# Cltc (Clathrin heavy chain 1), Mus musculus (entries 1 to 216 of 648)

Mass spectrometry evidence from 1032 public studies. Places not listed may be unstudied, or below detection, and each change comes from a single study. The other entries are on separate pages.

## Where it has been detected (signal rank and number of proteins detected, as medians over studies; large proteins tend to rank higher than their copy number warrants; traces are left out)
- medial prefrontal cortex  rank 1 of 2400 (1 study)
- liver endothelial cells  rank 2 of 4100 (1 study)
- liver sinusoidal endothelial cells  rank 4 of 6500 (1 study)
- mixed forebrain culture  rank 6 of 3300 (1 study)
- prefrontal cortex  rank 9 of 5600 (4 studies, 4 to 13)
- intestinal villus  rank 4 of 1000 (1 study)
- intestinal crypt (Paneth cell-enriched)  rank 4 of 1000 (1 study)
- intestinal smooth muscle  rank 4 of 960 (1 study)
- embryo head  rank 12 of 7400 (1 study)
- T-cell blasts  rank 9 of 4100 (1 study)
- B16 cells  rank 11 of 5600 (1 study)
- alveolar macrophages  rank 10 of 4000 (1 study)
- cerebral cortex  rank 12 of 4400 (16 studies, middle half 7 to 44)
- cortex  rank 9 of 2500 (5 studies, 5 to 400)
- glomeruli  rank 18 of 9700 (1 study)
- dorsal root ganglion macrophages  rank 8 of 1900 (1 study)
- hippocampal slice culture  rank 8 of 1800 (1 study)
- B16-F10 cells  rank 17 of 7400 (1 study)
- preosteoclasts  rank 15 of 5600 (1 study)
- hepatocellular carcinoma tumor  rank 7 of 1100 (1 study)
- olfactory bulb  rank 13 of 3600 (3 studies, 10 to 32)
- hippocampus  rank 15 of 4000 (50 studies, middle half 8 to 61)
- ventral tegmental area  rank 14 of 3200 (1 study)
- colon epithelium (Mus musculus with Citrobacter rodentium)  rank 20 of 6300 (1 study)
- brain  rank 17 of 4300 (47 studies, middle half 9 to 50)
- cortico-hippocampal neurons  rank 16 of 3800 (1 study)
- MH22a cells  rank 22 of 6300 (1 study)
- caudate putamen  rank 11 of 1500 (1 study)
- reticulocytes  rank 13 of 2000 (1 study)
- glomerular endothelial cells  rank 19 of 4000 (1 study)
- nucleus accumbens  rank 12 of 1700 (4 studies, 7 to 39)
- hippocampal neurons  rank 28 of 7300 (2 studies, 15 to 40)
- LLC cells  rank 24 of 5500 (1 study)
- cultured hippocampal neurons  rank 22 of 4400 (1 study)
- gastruloids  rank 24 of 5000 (1 study)
- dendritic cells  rank 8 of 560 (1 study)
- podocytes  rank 26 of 5500 (2 studies, 22 to 29)
- spinal cord neural stem cells  rank 26 of 5400 (1 study)
- cortical neurons  rank 25 of 4900 (9 studies, middle half 17 to 83)
- ML-1 cells  rank 31 of 7000 (1 study)
- motor cortex  rank 17 of 2100 (1 study)
- cortical neurons (Mus musculus with West Nile virus)  rank 27 of 4800 (1 study)
- alveolar type 2 cells  rank 24 of 3700 (1 study)
- forebrain  rank 27 of 4700 (2 studies, 23 to 31)
- spermatocytes  rank 33 of 7000 (1 study)
- pericytes  rank 28 of 5000 (1 study)
- cerebral microvessels  rank 19 of 2300 (1 study)
- activated CD4+ T cells  rank 28 of 4600 (2 studies, 25 to 30)
- neural progenitor cells  rank 20 of 2400 (3 studies, 15 to 290)
- medial forebrain bundle  rank 16 of 1500 (1 study)
- ventral mesencephalon  rank 16 of 1500 (1 study)
- sublingual gland  rank 26 of 3900 (1 study)
- striatum  rank 29 of 4700 (11 studies, middle half 18 to 46)
- spinal cord stem cell cultures  rank 30 of 4900 (1 study)
- activated B cells  rank 38 of 7800 (2 studies, 3 to 73)
- lung fibroblasts  rank 37 of 7100 (1 study)
- fibroblasts  rank 36 of 6400 (2 studies, 29 to 43)
- brain endothelial cells  rank 26 of 3100 (7 studies, 9 to 170)
- cortical astrocytes  rank 30 of 3900 (2 studies, 28 to 33)
- distal colon  rank 38 of 6000 (1 study)
- proximal colon  rank 38 of 5900 (1 study)
- muscle satellite cells  rank 26 of 2700 (1 study)
- Ba/F3 cells  rank 36 of 4900 (3 studies, 33 to 48)
- skin fibroblasts  rank 38 of 5400 (1 study)
- lung tumor  rank 37 of 5000 (2 studies, 29 to 45)
- spleen B cells  rank 40 of 5900 (2 studies, 33 to 48)
- AML cells  rank 41 of 5600 (1 study)
- spermatogonia  rank 42 of 5900 (2 studies, 40 to 45)
- colon epithelial cells  rank 38 of 4700 (5 studies, 19 to 63)
- kidney medullary cells  rank 36 of 4200 (1 study)
- mesangial cells  rank 33 of 3500 (1 study)
- TtT/GF cells  rank 25 of 2000 (1 study)
- primary neurons  rank 40 of 5000 (2 studies, 30 to 51)
- iKras PDAC cells  rank 41 of 5100 (1 study)
- cardiac endothelial cells  rank 28 of 2100 (1 study)
- dentate gyrus  rank 38 of 3800 (2 studies, 20 to 55)
- suprachiasmatic nucleus  rank 24 of 1500 (1 study)
- lacrimal gland  rank 24 of 1500 (1 study)
- cortical cultures (Mus musculus with Human alphaherpesvirus 1)  rank 41 of 4100 (1 study)
- frontal cortex  rank 42 of 4200 (3 studies, 34 to 120)
- Th2 cells  rank 55 of 7200 (2 studies, 45 to 65)
- hypothalamus  rank 41 of 3900 (9 studies, middle half 29 to 120)
- cortical thymic epithelial cells  rank 36 of 2900 (1 study)
- submandibular gland  rank 42 of 3900 (1 study)
- gastric epithelial cells  rank 45 of 4400 (1 study)
- bone marrow pro/pre-B cells  rank 44 of 4200 (1 study)
- blastocyst  rank 45 of 4200 (5 studies, 24 to 220)
- 8-cell embryo  rank 30 of 1900 (4 studies, 27 to 45)
- kidney (Mus musculus with Mouse kidney parvovirus)  rank 32 of 2100 (1 study)
- B cells  rank 48 of 4700 (2 studies, 37 to 60)
- J774A.1 macrophages  rank 7 of 98 (1 study)
- colon (Mus musculus with Citrobacter rodentium)  rank 49 of 4700 (1 study)
- metaphase II oocytes  rank 29 of 1600 (1 study)
- pancreatic islets  rank 55 of 5500 (7 studies, 8 to 230)
- reprogrammed hepatocytes  rank 46 of 3800 (1 study)
- midbrain  rank 54 of 5100 (1 study)
- late 2-cell embryo  rank 55 of 5200 (2 studies, 54 to 56)
- hippocampal CA pyramidal cell layer  rank 48 of 3800 (1 study)
- LM3 cells  rank 60 of 5800 (1 study)
- lens fiber cells  rank 38 of 2300 (1 study)
- 2-cell embryo  rank 34 of 1800 (2 studies, 29 to 40)
- full-grown oocytes  rank 46 of 3200 (2 studies, 43 to 48)
- somites  rank 70 of 7500 (1 study)
- neural retina  rank 64 of 6200 (2 studies, 16 to 110)
- late 1-cell embryo  rank 60 of 5200 (2 studies, 59 to 60)
- embryo  rank 60 of 5400 (2 studies, 58 to 63)
- germinal vesicle oocytes  rank 51 of 3800 (2 studies, 26 to 76)
- Y1 cells  rank 49 of 3400 (1 study)
- morula  rank 42 of 2400 (4 studies, 24 to 160)
- anterior presomitic mesoderm  rank 73 of 7500 (1 study)
- 4-cell embryo  rank 35 of 1700 (4 studies, 29 to 56)
- posterior presomitic mesoderm  rank 75 of 7400 (1 study)
- 1-cell embryo  rank 40 of 2000 (2 studies, 29 to 50)
- NCU10K cells  rank 53 of 3600 (1 study)
- testis  rank 61 of 4800 (10 studies, middle half 38 to 88)
- lung neutrophils  rank 56 of 4000 (2 studies, 55 to 57)
- MII oocytes  rank 55 of 3800 (4 studies, 28 to 87)
- lymph node T cells  rank 76 of 7000 (1 study)
- KPK cells  rank 55 of 3700 (1 study)
- mini-oocytes  rank 71 of 6000 (1 study)
- peritoneal exudate cells  rank 63 of 4700 (1 study)
- osteoclasts  rank 54 of 3400 (1 study)
- blood progenitor cells  rank 84 of 8300 (1 study)
- cerebellum  rank 54 of 3400 (13 studies, middle half 40 to 81)
- kidney glomerulus  rank 87 of 8800 (1 study)
- corpus callosum  rank 66 of 5100 (2 studies, 13 to 120)
- MutuDC cells  rank 75 of 6400 (1 study)
- cortical GFP-negative cells  rank 59 of 3900 (2 studies, 44 to 74)
- N9 microglia  rank 75 of 6300 (1 study)
- head  rank 72 of 5800 (1 study)
- CLU177 cells  rank 61 of 4100 (1 study)
- fetal liver HSPCs  rank 59 of 3800 (1 study)
- bone marrow monocytes  rank 62 of 4100 (1 study)
- NSC-34 cells  rank 77 of 6300 (1 study)
- intestinal organoids  rank 66 of 4600 (3 studies, 51 to 83)
- dentate gyrus granule cell layer  rank 60 of 3700 (1 study)
- forepaw  rank 58 of 3500 (1 study)
- pulmonary artery smooth muscle cells  rank 47 of 2200 (1 study)
- back skin  rank 60 of 3600 (1 study)
- lineage-negative bone marrow cells  rank 65 of 4000 (1 study)
- bone marrow-derived dendritic cells (Mus musculus with Murine coronavirus)  rank 52 of 2600 (1 study)
- neocortex  rank 76 of 5100 (1 study)
- EpH4 cells  rank 45 of 1800 (1 study)
- cecum  rank 69 of 4200 (1 study)
- retina  rank 60 of 3000 (16 studies, middle half 18 to 100)
- Th17 cells  rank 73 of 4600 (2 studies, 70 to 76)
- cytotoxic T cells  rank 88 of 6600 (5 studies, 60 to 110)
- lymph node fibroblastic reticular cells  rank 57 of 2800 (1 study)
- naive CD4+ T cells  rank 65 of 3500 (4 studies, 38 to 110)
- brainstem  rank 79 of 5000 (2 studies, 77 to 81)
- bEnd.3 cells  rank 82 of 5300 (2 studies, 30 to 130)
- peripheral nerve  rank 61 of 2900 (1 study)
- blood basophils  rank 69 of 3700 (1 study)
- spleen T cells  rank 67 of 3300 (1 study)
- oocytes  rank 53 of 2000 (8 studies, middle half 28 to 100)
- bone marrow-derived macrophages  rank 71 of 3600 (13 studies, middle half 15 to 130)
- spinal cord  rank 69 of 3300 (6 studies, 32 to 96)
- bone marrow neutrophils  rank 74 of 3700 (4 studies, 30 to 170)
- lens  rank 68 of 3100 (2 studies, 38 to 98)
- colon  rank 72 of 3400 (11 studies, middle half 58 to 120)
- kidney  rank 85 of 4600 (28 studies, middle half 31 to 130)
- calvarial osteoblasts  rank 88 of 4800 (1 study)
- tail tendon  rank 61 of 2300 (1 study)
- activated splenocytes  rank 90 of 5000 (1 study)
- peritoneal mast cells  rank 87 of 4700 (1 study)
- mIMCD-3 cells  rank 92 of 5100 (2 studies, 37 to 150)
- retinal progenitor cells  rank 93 of 4700 (1 study)
- C2C12 cells  rank 110 of 6100 (2 studies, 65 to 150)
- monocytic MDSCs  rank 61 of 1900 (1 study)
- natural killer cells  rank 98 of 4600 (1 study)
- circle of Willis  rank 91 of 4000 (1 study)
- spinal cord macrophages  rank 130 of 8400 (1 study)
- PMJ2-R cells  rank 28 of 370 (1 study)
- primary myoblasts  rank 100 of 5000 (2 studies, 79 to 130)
- dorsal root ganglion  rank 130 of 7900 (3 studies, 20 to 140)
- Purkinje cells  rank 78 of 2600 (1 study)
- T cells  rank 110 of 5100 (4 studies, 40 to 290)
- lung endothelial cells  rank 46 of 900 (1 study)
- lung  rank 110 of 5000 (22 studies, middle half 38 to 150)
- diaphragm  rank 120 of 6100 (1 study)
- aortic root  rank 78 of 2400 (1 study)
- skeletal muscle endothelial cells  rank 45 of 810 (1 study)
- MPC3 cells  rank 80 of 2500 (1 study)
- round spermatids  rank 130 of 6100 (2 studies, 63 to 190)
- Hoxb8-FL cells  rank 82 of 2600 (1 study)
- RIL-175 cells  rank 71 of 1900 (1 study)
- spleen  rank 130 of 6100 (13 studies, middle half 38 to 200)
- immortalized macrophages  rank 96 of 3400 (2 studies, 44 to 150)
- bone marrow inflammatory monocytes  rank 130 of 6700 (1 study)
- intestinal epithelial cells  rank 150 of 7300 (1 study)
- macrophages  rank 130 of 5500 (2 studies, 91 to 170)
- KP-1 cells  rank 100 of 3600 (1 study)
- IMG microglial cells  rank 150 of 7700 (2 studies, 140 to 170)
- periodontal ligament  rank 39 of 500 (1 study)
- E0771 cells  rank 140 of 6000 (1 study)
- aortic arch  rank 73 of 1700 (3 studies, 33 to 340)
- preCFU-E bone marrow progenitors  rank 120 of 4400 (1 study)
- heart endothelial cells  rank 52 of 820 (1 study)
- tenocytes  rank 140 of 6200 (1 study)
- cardiac outflow tract  rank 140 of 6200 (1 study)
- bone marrow-derived dendritic cells  rank 99 of 2900 (2 studies, 60 to 140)
- cultured microglia  rank 160 of 7000 (1 study)
- splenic red pulp macrophages  rank 150 of 6400 (1 study)
- microglia  rank 140 of 5600 (10 studies, middle half 57 to 230)
- NIH-3T3 cells  rank 120 of 4300 (9 studies, middle half 47 to 280)
- subcutaneous adipose tissue  rank 150 of 6200 (2 studies, 140 to 160)
- RAW264.7 cells (Mus musculus with Streptococcus suis)  rank 100 of 2800 (1 study)
- ovary  rank 160 of 6900 (2 studies, 65 to 260)
- cochlea  rank 71 of 1300 (1 study)
- granulosa cells  rank 110 of 3200 (1 study)
- Neuro-2a cells  rank 150 of 5200 (4 studies, 84 to 460)
- synovial fluid  rank 91 of 2000 (1 study)
- RAW264.7 cells  rank 140 of 4900 (5 studies, 47 to 370)
- MIN6 cells  rank 160 of 5600 (2 studies, 38 to 270)
- thymus  rank 180 of 7800 (3 studies, 83 to 210)
- CT26 cells  rank 99 of 2100 (1 study)